# TBC1D19 – TBC1 domain family member 19 in Homo sapiens [Q8N5T2]

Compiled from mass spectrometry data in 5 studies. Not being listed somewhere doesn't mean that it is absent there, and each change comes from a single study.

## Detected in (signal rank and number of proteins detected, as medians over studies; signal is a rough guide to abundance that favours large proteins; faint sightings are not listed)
* iPSC-derived dopaminergic neurons | #2900 of 8800 (1 study)
* pancreas | #2500 of 6200 (1 study)
* substantia nigra | #3000 of 5200 (1 study)

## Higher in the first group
* day 7 of neuronal differentiation vs undifferentiated iPSCs [human KOLF2.1J iPSCs differentiated into neurons in culture]: 5.8× (n=5)
* day 10 of neuronal differentiation vs undifferentiated iPSCs [human KOLF2.1J iPSCs differentiated into neurons in culture]: 11× (n=5)
* day 14 of neuronal differentiation vs undifferentiated iPSCs [human KOLF2.1J iPSCs differentiated into neurons in culture]: 14× (n=5)
* day 21 of neuronal differentiation vs undifferentiated iPSCs [human KOLF2.1J iPSCs differentiated into neurons in culture]: 18× (n=5)
* day 28 of neuronal differentiation vs undifferentiated iPSCs [human KOLF2.1J iPSCs differentiated into neurons in culture]: 18× (n=5)

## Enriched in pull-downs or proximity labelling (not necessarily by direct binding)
* FLAG-SCRIB pull-down vs control pull-down [anti-FLAG pull-downs from human HEK293T cells]: quantified only in SCRIB bait (n=9)